**Rattus norvegicus Slco1a3 (Solute carrier organic anion transporter family member 1A3)**

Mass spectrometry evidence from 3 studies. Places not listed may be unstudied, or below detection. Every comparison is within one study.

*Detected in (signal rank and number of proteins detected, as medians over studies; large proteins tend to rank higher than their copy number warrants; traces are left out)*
• urine; rank 360 of 1900 (1 study)
• kidney; rank 3300 of 7600 (2 studies, 1800 to 4800)
• kidney tubules; rank 3600 of 5900 (1 study)